Bos taurus CDIPT – CDP-diacylglycerol--inositol 3-phosphatidyltransferase

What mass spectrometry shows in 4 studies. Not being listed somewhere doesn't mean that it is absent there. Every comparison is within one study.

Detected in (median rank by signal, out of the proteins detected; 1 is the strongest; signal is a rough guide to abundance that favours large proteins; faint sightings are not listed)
- granulosa cells: no. 1300 of 4100 (1 study)
- embryo: no. 910 of 1700 (1 study)
- kidney: no. 1800 of 5200 (1 study)
- blastocyst: no. 1500 of 2300 (1 study)